## Ifi205a, Interferon-activable protein 205-A, Mus musculus

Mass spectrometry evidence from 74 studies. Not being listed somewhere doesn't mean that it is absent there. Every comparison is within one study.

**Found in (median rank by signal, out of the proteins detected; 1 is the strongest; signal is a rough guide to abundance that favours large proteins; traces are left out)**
- spinal cord macrophages | #220 of 8400 (1 study)
- skin fibroblasts | #580 of 5400 (1 study)
- MutuDC cells | #1100 of 6400 (1 study)
- blood myeloid cells | #1200 of 6000 (1 study)
- bone marrow-derived macrophages | #1600 of 6200 (4 studies, 1000 to 3500)
- cecal submucosal edema | #1100 of 2100 (1 study)
- visceral adipose tissue | #2100 of 6400 (2 studies, 1900 to 2400)
- kidney (Mus musculus with Mouse kidney parvovirus) | #1200 of 2100 (1 study)
- colon | #2600 of 8700 (2 studies, 2200 to 3100)
- thymus | #2500 of 7900 (2 studies, 2100 to 2900)
- adipose tissue | #2400 of 6500 (1 study)
- subcutaneous white adipose tissue | #2400 of 6100 (3 studies, 2100 to 3000)
- subcutaneous adipose tissue | #2700 of 6200 (2 studies, 2500 to 3000)
- spleen | #3200 of 8200 (6 studies, 1300 to 3600)
- gonadal adipose tissue | #2900 of 6400 (1 study)
- soleus muscle | #2600 of 4800 (1 study)
- small intestine | #2700 of 5200 (1 study)
- lymph node T cells | #3200 of 7000 (1 study)
- microglia | #3600 of 8500 (2 studies, 1400 to 5800)
- sciatic nerve | #3400 of 7000 (3 studies, 1900 to 4800)
- epididymal white adipose tissue | #3000 of 5500 (4 studies, 2500 to 4300)
- kidney medullary cells | #2700 of 4200 (1 study)
- lung adenocarcinoma cells | #3100 of 5500 (1 study)
- immortalized bone marrow-derived macrophages | #2800 of 4400 (1 study)
- gonadal white adipocytes | #3800 of 7600 (1 study)
- lung | #3500 of 6300 (3 studies, 2400 to 5800)
- brown adipose tissue | #3800 of 7000 (2 studies, 3700 to 4000)
- lung tumor | #3400 of 5500 (1 study)
- diaphragm | #3600 of 6100 (1 study)
- pancreas | #4000 of 7400 (2 studies, 3800 to 4300)
- ML-1 cells | #4000 of 7000 (1 study)
- heart | #3800 of 5900 (5 studies, 2200 to 3900)
- hepatoma cells | #4900 of 8600 (1 study)
- liver | #4700 of 7800 (7 studies, 1900 to 5000)
- paw skin | #4500 of 6900 (2 studies, 4200 to 4800)
- liver sinusoidal endothelial cells | #4500 of 6500 (1 study)
- mammary xenograft tumor (Homo sapiens with Mus musculus) | #5100 of 8300 (1 study)

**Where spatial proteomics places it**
- nucleus | liver

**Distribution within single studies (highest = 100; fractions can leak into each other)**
- subcutaneous white adipose tissue 100, small intestine 61, gonadal adipose tissue 56, skeletal muscle 48, down to kidney 13
- sciatic nerve 100, paw skin 64, dorsal root ganglion 24

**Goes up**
- Compound 27 Elovl1 inhibitor (5 days) vs vehicle — cytoplasmic fraction of bone marrow cells from INR leukemic mice co-cultured with bone marrow endothelial cells — 2.3× (n=3)
- LPS (6 h) vs untreated, wild type — bone marrow-derived macrophages from mice — quantified only in WT LPS 6h (n=3)
- LPS (24 h) vs untreated, wild type — bone marrow-derived macrophages from mice — quantified only in WT LPS 24h (n=3)
- LPS (48 h) vs untreated, wild type — bone marrow-derived macrophages from mice — quantified only in WT LPS 48h (n=3)
- LPS vs untreated — bone marrow-derived macrophages of C57BL/6 mice differentiated in culture with CSF1 — quantified only in LPS (n=3)
- Spg11 knockout vs wild type, both after LPS priming and intracellular LPS — 20,000×g organelle pellet of bone marrow-derived macrophages from mice — 1.8× (n=4)
- CD3/CD28 stimulation for 48 h vs not stimulated, Foxk1 knockout — CD8+ T cells from wild-type mice — quantified only in KO 48 h (n=4)
- LPS (24 h) vs untreated, in wild type cells — immortalized adult-derived mouse microglial (IMG) cells — 15× (n=3)
- LPS (24 h) vs untreated, in Kdm5b knockout cells — immortalized adult-derived mouse microglial (IMG) cells — 10× (n=3)
- LPS (200 ng/ml, 8 h) vs untreated — immortalized bone marrow-derived macrophages (iBMDMs) from mouse — 22× (n=4)
- sepsis-associated acute kidney injury vs sepsis without kidney injury, both 24 h after LPS — kidney of adult male C57BL/6 mice — quantified only in SA-AKI (n=6)
- old (20 months) vs young (3 months) — left atrium of male C57BL/6J mice — 1.7× (n=5)
- old (20 months) vs young (3 months) — left ventricle of male C57BL/6J mice — 1.6× (n=5)
- AML1-ETO-driven vs MLL-AF9-driven leukemia — leukemia stem cell-enriched GFP+Kit+ bone marrow cells from mice transplanted with LSK cells transduced with an oncogene — 27× (n=4)
- Slc6a6 (TauT) knockout vs wild type — Lin-negative leukemia stem cells sorted from spleens of leukemic mice — 5.8× (n=5)
- CDAHFD vs regular chow — liver of mice — 2.1× (n=6)
- high-fat diet vs normal chow diet — liver of mice — 2× (n=8)
- bleomycin-induced fibrosis at day 28 vs healthy day 0 — lung tissue of mice — 2.5× (n=4)
- bleomycin (21 days) vs PBS, in wild type — lung of adult C57BL/6J mice — 1.4× (n=3)
- Neisseria OMVs (50 µg/mL, 24 h) vs PBS — mouse macrophages in culture — 11× (n=3)
- CpG vs mock — MutuDC dendritic cell line from mouse — 2.2× (n=3)
- cerulein-induced acute pancreatitis vs sham — pancreas of mice — 2.2× (n=6)
- IFN-γ and LPS (24 h) vs untreated — mouse RAW264.7 macrophage cell line — quantified only in M1 IFN-γ+LPS (n=3, technical repeats)
- IFN-γ activation vs resting — phagosomes isolated from RAW264.7 mouse macrophages — quantified only in IFN-γ (n=3)
- Pkp2 conditional knockout vs control — right ventricle of mice — 1.5× (n=5)
- 4 weeks vs 1 week of age — spleen of C57BL/6J mice — 3.1× (n=10)
- smooth muscle-specific LRP1 knockout vs wild type — superior mesenteric artery of 14-week-old mice — quantified only in LRP1 knockout (n=4)

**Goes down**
- oxaliplatin (25 uM, 48 h) vs vehicle — cultured dorsal root ganglion explants of adult wild-type mice — 1.6× (n=4)
- Kdm5b knockout pool vs wild type, both with 50 mM ethanol for 24 h — immortalized adult-derived mouse microglial (IMG) cells — 2.6× (n=3)
- Kdm5b knockout pool vs wild type, both with LPS for 24 h — immortalized adult-derived mouse microglial (IMG) cells — 2.8× (n=3)
- norbergenin (50 µM, 1 h) pretreatment before LPS vs LPS alone — immortalized bone marrow-derived macrophages (iBMDMs) from mouse — 26× (n=4)
- Pam3CSK4 (100 ng/mL, 6 h) vs untreated — immortalized bone-marrow-derived macrophages from mice — 5.6× (n=3)
- transfected Kdo2-lipid A (1 ng/mL, 24 h) vs untreated — immortalized bone-marrow-derived macrophages from mice — 5.5× (n=3)
- Pam3CSK4 priming then transfected Kdo2-lipid A vs untreated — immortalized bone-marrow-derived macrophages from mice — 4.3× (n=3)
- Pam3CSK4 priming then transfected lipid IVa vs untreated — immortalized bone-marrow-derived macrophages from mice — quantified only in Untreated (n=3)
- high-fat diet vs control diet — subcutaneous white adipose tissue of adult male C57BL/6 mice — 1.9× (n=6)

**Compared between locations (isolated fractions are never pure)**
- pDC vs cDC1 — Mus musculus — 48× lower (n=4)